TG 18:1_18:1_18:4

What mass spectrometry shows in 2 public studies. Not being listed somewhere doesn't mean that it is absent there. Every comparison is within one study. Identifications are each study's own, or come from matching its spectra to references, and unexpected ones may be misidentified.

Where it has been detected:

blood plasma (Homo sapiens); 1 study
lung (Mus musculus); 1 study
lung (Mus musculus with Mycobacterium tuberculosis); 1 study

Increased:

blood plasma of adult human donors | diabetic kidney disease vs healthy control | 1.7x (n=15)

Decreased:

lung of adult female BALB/c mice | 12 weeks after Mycobacterium tuberculosis infection vs uninfected | 2.3x (n=5)